## Whole-cell proteome of wild-type chicken DT40 cells with analog-sensitive CDK1 (1 to 196 of 4129)

DT40 is a chicken B-cell lymphoma line widely used for genetics because it is easy to engineer. The cells sampled here are the unmodified parental line for degron experiments, carrying an analog-sensitive CDK1 that lets the inhibitor 1NM-PP1 synchronize cells at the G2/M boundary, and were grown without auxin. Whole cells were digested and analyzed without prior fractionation.

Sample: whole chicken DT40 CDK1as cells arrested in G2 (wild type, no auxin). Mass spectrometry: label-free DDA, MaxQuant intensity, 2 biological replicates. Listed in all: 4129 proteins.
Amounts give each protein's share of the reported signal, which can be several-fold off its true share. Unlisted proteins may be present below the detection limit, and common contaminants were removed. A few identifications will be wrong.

1. ACTG1, Actin, cytoplasmic 2 | 4.3%
2. HSP90AA1, Heat shock protein HSP 90-alpha | 4%
3. LOC100859737, Tubulin alpha chain | 2.2%
4. TUBB4B, Tubulin beta-3 chain | 2.2%
5. H4-I/H4-VIII, Histone H4 | 1.9%
6. HSPA8, Heat shock cognate 71 kDa protein | 1.4%
7. H2A-IX, Histone H2A.J | 1.3%
8. ENO1, Alpha-enolase | 1.3%
9. PKM, Pyruvate kinase PKM | 1.2%
10. GAPDH, Glyceraldehyde-3-phosphate dehydrogenase | 1.2%
11. EEF1A, Elongation factor 1-alpha 1 | 1.1%
12. EEF2, Elongation factor 2 | 1.1%
13. HSPD1, 60 kDa heat shock protein, mitochondrial | 1.1%
14. H2B-VIII/H2B-V/H2B-I, Histone H2B 8 | 1.1%
15. PPIA, Peptidyl-prolyl cis-trans isomerase | 0.82%
16. ALDOC, Fructose-bisphosphate aldolase | 0.72%
17. H3-I, Histone H3.2 | 0.67%
18. NCL, Nucleolin | 0.55%
19. HSPA5, Endoplasmic reticulum chaperone BiP | 0.52%
20. PGAM1, Phosphoglycerate mutase 1 | 0.51%
21. ATP5F1AZ, ATP synthase subunit alpha | 0.5%
22. RPS27A/UBB, Ubiquitin-ribosomal protein eS31 fusion protein | 0.46%
23. CCT3, T-complex protein 1 subunit gamma | 0.46%
24. P09244, Tubulin beta-7 chain | 0.45%
25. ATP5F1B, ATP synthase F(1) complex catalytic subunit beta, mitochondrial | 0.45%
26. LDHB, L-lactate dehydrogenase B chain | 0.42%
27. CCT5, T-complex protein 1 subunit epsilon | 0.42%
28. CCT7, T-complex protein 1 subunit eta | 0.41%
29. RACK1, Small ribosomal subunit protein RACK1 | 0.4%
30. NPM1, Nucleophosmin | 0.4%
31. RPSA, Small ribosomal subunit protein uS2 | 0.4%
32. PGK, Phosphoglycerate kinase | 0.4%
33. RPL4, Ribosomal protein L4 | 0.39%
34. A0A8V0X0T8, Eukaryotic translation elongation factor 1 gamma | 0.38%
35. PRDX1, Peroxiredoxin-1 | 0.37%
36. CCT2, T-complex protein 1 subunit beta | 0.37%
37. CCT8, T-complex protein 1 subunit theta | 0.35%
38. GOT2, Aspartate aminotransferase, mitochondrial | 0.35%
39. PABPC1, Polyadenylate-binding protein | 0.34%
40. CCT4, T-complex protein 1 subunit delta | 0.34%
41. GPI, Glucose-6-phosphate isomerase | 0.33%
42. RPL7, Large ribosomal subunit protein uL30 | 0.33%
43. CSE1L, Exportin-2 | 0.33%
44. HSP90B1, Endoplasmin | 0.32%
45. HNRNPH1, Heteroous nuclear ribonucleoprotein H1 | 0.31%
46. MIF, Macrophage migration inhibitory factor | 0.31%
47. HSPA9, Stress-70 protein, mitochondrial | 0.31%
48. KPNA2, Importin subunit alpha | 0.3%
49. O57535, Nucleoside diphosphate kinase | 0.29%
50. FASN, Fatty acid synthase | 0.29%
51. DYNC1H1, Dynein cytoplasmic 1 heavy chain 1 | 0.28%
52. EIF4A2, Eukaryotic initiation factor 4A-II | 0.28%
53. CCT6, T-complex protein 1 subunit zeta | 0.27%
54. RPS8, 40S ribosomal protein S8 | 0.27%
55. UPF1, UPF1 RNA helicase and ATPase | 0.27%
56. RPLP0, Large ribosomal subunit protein uL10 | 0.27%
57. RPS2, Small ribosomal subunit protein uS5 | 0.27%
58. TOP2A, DNA topoisomerase 2-alpha | 0.26%
59. DDX5, Probable ATP-dependent RNA helicase DDX5 | 0.26%
60. DDX3X, RNA helicase | 0.25%
61. TCP1, T-complex protein 1 subunit alpha | 0.25%
62. RPL7A, Large ribosomal subunit protein eL8 | 0.25%
63. PCBP2, Poly(rC) binding protein 2 | 0.25%
64. MDH2, Malate dehydrogenase | 0.24%
65. YWHAE, 14-3-3 protein epsilon | 0.24%
66. KPNB1, Karyopherin subunit beta 1 | 0.24%
67. MYH9, Myosin-9 | 0.24%
68. LDHA, L-lactate dehydrogenase A chain | 0.24%
69. YBX1, Y-box-binding protein 1 | 0.24%
70. LRPPRC, Leucine rich pentatricopeptide repeat containing | 0.23%
71. PA2G4, Proliferation-associated 2G4 | 0.23%
72. HSPE1, 10 kDa heat shock protein, mitochondrial | 0.22%
73. ACLY, ATP-citrate synthase | 0.22%
74. HNRNPK, Heterogeneous nuclear ribonucleoprotein K | 0.22%
75. CS, Citrate synthase | 0.22%
76. RPS3A, Small ribosomal subunit protein eS1 | 0.22%
77. RPL10A, Ribosomal protein | 0.22%
78. PCNA, Proliferating cell nuclear antigen | 0.22%
79. CAD, CAD protein | 0.21%
80. PDIA3, Protein disulfide-isomerase A3 | 0.21%
81. XPO1, Exportin 1 | 0.21%
82. RPS15A, Small ribosomal subunit protein uS8 | 0.2%
83. SLC25A5, ADP/ATP translocase | 0.2%
84. RPS13, Small ribosomal subunit protein uS15 | 0.2%
85. RPS4, Small ribosomal subunit protein eS4 | 0.2%
86. RPL12, Large ribosomal subunit protein uL11 | 0.19%
87. GDI1, Rab GDP dissociation inhibitor | 0.19%
88. TLN1, Talin 1 | 0.19%
89. FKBP4, peptidylprolyl isomerase | 0.19%
90. RPS3, DNA-(apurinic or apyrimidinic site) lyase | 0.19%
91. RPL6, 60S ribosomal protein L6 | 0.19%
92. CLTC, Clathrin heavy chain | 0.18%
93. TUFM, Elongation factor Tu, mitochondrial | 0.18%
94. YARS, Tyrosine--tRNA ligase | 0.18%
95. DSTN, Destrin | 0.18%
96. DDX39B, Spliceosome RNA helicase DDX39B | 0.18%
97. THYN1, Thymocyte nuclear protein 1 | 0.18%
98. TKTL1, Transketolase | 0.18%
99. RPS16, Small ribosomal subunit protein uS9 | 0.18%
100. HNRNPA2B1, Heteroous nuclear ribonucleoprotein A2/B1 | 0.17%
101. EIF3A, Eukaryotic translation initiation factor 3 subunit A | 0.17%
102. ANXA6, Annexin | 0.17%
103. HNRNPU, Heterogeneous nuclear ribonucleoprotein U | 0.17%
104. RAN, GTP-binding nuclear protein Ran | 0.17%
105. COPB1, Coatomer subunit beta | 0.17%
106. IDH2, Isocitrate dehydrogenase | 0.16%
107. CALR, Calreticulin | 0.16%
108. MCM4, DNA replication licensing factor MCM4 | 0.16%
109. SARS1, serine--tRNA ligase | 0.16%
110. P01875, Ig mu chain C region | 0.16%
111. P08287, Histone H1.11L | 0.16%
112. P4HB, Protein disulfide-isomerase | 0.16%
113. AHCY, Adenosylhomocysteinase | 0.16%
114. SYNCRIP, Synaptotagmin binding cytoplasmic RNA interacting protein | 0.16%
115. ASNS, Asparagine synthetase [glutamine-hydrolyzing] | 0.15%
116. RPL22, Large ribosomal subunit protein eL22 | 0.15%
117. RPS20, Small ribosomal subunit protein uS10 | 0.15%
118. RPL13, Large ribosomal subunit protein eL13 | 0.15%
119. ATIC, Bifunctional purine biosynthesis protein ATIC | 0.15%
120. RPS12, Small ribosomal subunit protein eS12 | 0.15%
121. IMPDH2, Inosine-5-monophosphate dehydrogenase | 0.15%
122. GCN1, GCN1 activator of EIF2AK4 | 0.15%
123. TPI1, Triosephosphate isomerase | 0.15%
124. CHST4, Lysine--tRNA ligase | 0.15%
125. RPS7, 40S ribosomal protein S7 | 0.15%
126. TFRC, Transferrin receptor protein 1 | 0.15%
127. ACTN1, Alpha-actinin-1 | 0.15%
128. RPL9, Large ribosomal subunit protein uL6 | 0.14%
129. CAP1, Adenylyl cyclase-associated protein | 0.14%
130. PSMD2, 26S proteasome non-ATPase regulatory subunit 2 | 0.14%
131. MCM5, DNA replication licensing factor MCM5 | 0.14%
132. VCP, Transitional endoplasmic reticulum ATPase | 0.14%
133. NUDT16L1, Tudor-interacting repair regulator protein | 0.14%
134. EPRS, Glutamyl-prolyl-tRNA synthetase | 0.13%
135. YWHAZ, 14-3-3 protein zeta | 0.13%
136. MCM2, DNA replication licensing factor MCM2 | 0.13%
137. HSPA4L, Heat shock protein family A (Hsp70) member 4 like | 0.13%
138. MCM3, DNA replication licensing factor MCM3 | 0.13%
139. RBBP4, Histone-binding protein RBBP4 | 0.13%
140. PDIA6, Protein disulfide-isomerase A6 | 0.13%
141. SF3B1, Splicing factor 3b subunit 1 | 0.13%
142. RPS14, Ribosomal protein S14 | 0.13%
143. PHB1, Prohibitin 1 | 0.13%
144. AIRC, Multifunctional protein ADE2 | 0.13%
145. IPO5, Importin 5 | 0.13%
146. PFKP, ATP-dependent 6-phosphofructokinase | 0.13%
147. YWHAB, 14-3-3 protein beta/alpha | 0.12%
148. RPS11, Ribosomal protein S11 | 0.12%
149. AACS, Acetoacetyl-CoA synthetase | 0.12%
150. ARHGDIA, Rho GDP-dissociation inhibitor 1 | 0.12%
151. PHB2, Prohibitin-2 | 0.12%
152. MTHFD1, C-1-tetrahydrofolate synthase, cytoplasmic | 0.12%
153. LMNB2, Lamin-B2 | 0.12%
154. HNRNPA3, Heterogeneous nuclear ribonucleoprotein A3 | 0.12%
155. RPL3, Large ribosomal subunit protein uL3 | 0.12%
156. SSB, Sjogren syndrome antigen B | 0.12%
157. KIF11, Kinesin family member 11 | 0.12%
158. PSMD1, 26S proteasome non-ATPase regulatory subunit 1 | 0.11%
159. IGF2BP3, Insulin-like growth factor 2 mRNA-binding protein 3 | 0.11%
160. CKAP5, Cytoskeleton associated protein 5 | 0.11%
161. A0A8V0ZS95, Peptidyl-prolyl cis-trans isomerase | 0.11%
162. RPL27, Large ribosomal subunit protein eL27 | 0.11%
163. QARS, glutamine--tRNA ligase | 0.11%
164. EIF2S3, Eukaryotic translation initiation factor 2 subunit 3 | 0.11%
165. VDAC2, Voltage-dependent anion-selective channel protein 2 | 0.11%
166. RPL14, Large ribosomal subunit protein eL14 | 0.11%
167. RPL11, Large ribosomal subunit protein uL5 | 0.11%
168. PARP1, Poly [ADP-ribose] polymerase 1 | 0.11%
169. LOC107049046, Large ribosomal subunit protein uL22 | 0.11%
170. EIF4G1, Eukaryotic translation initiation factor 4 gamma 1 | 0.11%
171. RUVBL1, RuvB-like helicase | 0.11%
172. PRPF8, Pre-mRNA processing factor 8 | 0.11%
173. HADHA, enoyl-CoA hydratase | 0.11%
174. MSN, Moesin | 0.11%
175. PRPS1L1, Ribose-phosphate pyrophosphokinase 1 | 0.11%
176. RPL15, Large ribosomal subunit protein eL15 | 0.11%
177. RPS6, Small ribosomal subunit protein eS6 | 0.1%
178. RPS15, Small ribosomal subunit protein uS19 | 0.1%
179. RPL5, Large ribosomal subunit protein uL18 | 0.1%
180. RPL10, Large ribosomal subunit protein uL16 | 0.1%
181. C1QBP, Complement component 1 Q subcomponent-binding protein, mitochondrial | 0.1%
182. RPL23, Large ribosomal subunit protein uL14 | 0.1%
183. MCM6, DNA replication licensing factor MCM6 | 0.1%
184. CORO1C, Coronin | 0.1%
185. RPL8, Large ribosomal subunit protein uL2 | 0.099%
186. RPS17, Small ribosomal subunit protein eS17 | 0.099%
187. NOP56, Nucleolar protein 56 | 0.098%
188. NOP58, NOP58 ribonucleoprotein | 0.098%
189. CAND1, Cullin-associated NEDD8-dissociated protein 1 | 0.098%
190. ACAT2, Acetyl-CoA acetyltransferase 2 | 0.097%
191. HNRNPM, Heteroous nuclear ribonucleoprotein M | 0.097%
192. RPL24, Large ribosomal subunit protein eL24 | 0.097%
193. HMGCS1, Hydroxymethylglutaryl-CoA synthase | 0.096%
194. CANX, Calnexin | 0.096%
195. RPL18A, 60S ribosomal protein L18a | 0.096%
196. RPL27A, Large ribosomal subunit protein uL15 | 0.094%

The most abundant proteins are cytoskeletal actin and tubulins, the chaperones HSP90, HSC70 and several CCT chaperonin subunits, glycolytic enzymes and translation elongation factors, a typical profile for a proliferating cultured cell. Histones, nucleolin and nucleophosmin rank high as well, along with mitochondrial ATP synthase subunits and HSP60.